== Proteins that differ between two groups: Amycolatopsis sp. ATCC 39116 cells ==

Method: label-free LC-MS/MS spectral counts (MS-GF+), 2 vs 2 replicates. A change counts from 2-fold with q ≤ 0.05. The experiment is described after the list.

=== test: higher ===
{"gene_or_accession": "WP_020422175.1", "description": "beta-glucosidase", "fold_change": "52×", "replicates_agreeing": "2/2", "q": 0.03}
{"gene_or_accession": "WP_020422632.1", "description": "FAD-dependent oxidoreductase", "fold_change": "27×", "replicates_agreeing": "2/2", "q": 0.03}
{"gene_or_accession": "WP_027931380.1", "description": "sugar ABC transporter substrate-binding protein", "fold_change": "6.5×", "replicates_agreeing": "2/2", "q": 0.03}
{"gene_or_accession": "WP_020422543.1", "description": "aldehyde dehydrogenase", "fold_change": "4.6×", "replicates_agreeing": "2/2", "q": 0.05}

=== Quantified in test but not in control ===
{"id": "WP_020416142.1", "description": "amidohydrolase", "replicates_detected": "2/2"}
{"id": "WP_020422710.1", "description": "methane monooxygenase", "replicates_detected": "2/2"}
{"id": "WP_020422703.1", "description": "molecular chaperone GroEL", "replicates_detected": "2/2"}
{"id": "WP_020422708.1", "description": "toluene hydroxylase", "replicates_detected": "2/2"}
{"id": "WP_020422719.1", "description": "glyoxalase", "replicates_detected": "2/2"}
{"id": "vdh", "description": "Vanillin dehydrogenase", "replicates_detected": "2/2"}
{"id": "WP_020423192.1", "description": "glycine cleavage system protein T", "replicates_detected": "2/2"}
{"id": "WP_027936281.1", "description": "ABC transporter substrate-binding protein", "replicates_detected": "2/2"}
{"id": "WP_020418018.1", "description": "alcohol dehydrogenase", "replicates_detected": "2/2"}
{"id": "WP_020422721.1", "description": "acyl-CoA dehydrogenase", "replicates_detected": "2/2"}
{"id": "WP_020418769.1", "description": "nucleotide-diphosphate-sugar epimerase", "replicates_detected": "2/2"}
{"id": "WP_039791018.1", "description": "NmrA family transcriptional regulator", "replicates_detected": "2/2"}

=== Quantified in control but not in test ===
{"id": "WP_020422999.1", "protein": "hypothetical protein", "replicates_detected": "2/2"}

What differed: alkaline pretreated liquor vs M9 medium, day 3. Amycolatopsis sp. ATCC 39116 is an actinomycete that degrades lignin-derived aromatic compounds. Cells were grown for 3 days either in M9 minimal salts medium or in medium containing alkaline pretreated liquor, the lignin-rich liquid from alkaline pretreatment of plant biomass. Proteins from the cell pellets were compared by label-free LC-MS/MS.

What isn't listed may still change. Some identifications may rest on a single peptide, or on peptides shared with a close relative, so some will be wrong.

Vanillin dehydrogenase, an aldehyde dehydrogenase and components of a soluble diiron monooxygenase (annotated as methane monooxygenase and toluene hydroxylase) are among the proteins induced by the liquor, consistent with the oxidation of lignin-derived aromatics. A strongly raised beta-glucosidase suggests that carbohydrate in the liquor is also being used.